**NCU04605 (Calcofluor white hypersensitive protein) in Neurospora crassa**

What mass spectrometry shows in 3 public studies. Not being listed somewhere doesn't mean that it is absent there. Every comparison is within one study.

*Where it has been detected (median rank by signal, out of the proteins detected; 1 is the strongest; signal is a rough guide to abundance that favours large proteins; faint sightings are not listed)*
conidia: rank 360 of 3600 (1 study)
mycelium: rank 1300 of 3600 (1 study)
cultured cells: rank 1300 of 3200 (2 studies, 1200 to 1300)